**Rattus norvegicus Bcar3, Breast cancer anti-estrogen resistance protein 3 homolog**

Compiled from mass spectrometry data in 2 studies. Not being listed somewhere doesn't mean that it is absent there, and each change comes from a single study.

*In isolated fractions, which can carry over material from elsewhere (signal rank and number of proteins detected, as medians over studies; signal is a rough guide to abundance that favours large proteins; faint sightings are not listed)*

* L6 myoblasts, membranes [no. 1800 of 6200 (1 study)]

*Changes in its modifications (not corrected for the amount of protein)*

* S338 phosphorylation (D3ZAZ5): DNP vs untreated — differentiated rat L6 myotubes — 12× higher (n=4)
* S340 phosphorylation (D3ZAZ5): DNP vs untreated — differentiated rat L6 myotubes — 2.6× higher (n=4)
* S370 phosphorylation (D3ZAZ5): DNP vs untreated — differentiated rat L6 myotubes — 3.4× higher (n=4)
* S370 phosphorylation (D3ZAZ5): aripiprazole vs untreated — differentiated rat L6 myotubes — 2.4× higher (n=4)
* S370 phosphorylation (D3ZAZ5): hyperosmotic stress vs untreated — differentiated rat L6 myotubes — 2.3× higher (n=3)
* S375 phosphorylation (D3ZAZ5): DNP vs untreated — differentiated rat L6 myotubes — 3.1× higher (n=4)
* S375 phosphorylation (D3ZAZ5): aripiprazole vs untreated — differentiated rat L6 myotubes — 1.9× higher (n=4)
* S375 phosphorylation (D3ZAZ5): hyperosmotic stress vs untreated — differentiated rat L6 myotubes — 2.1× higher (n=3)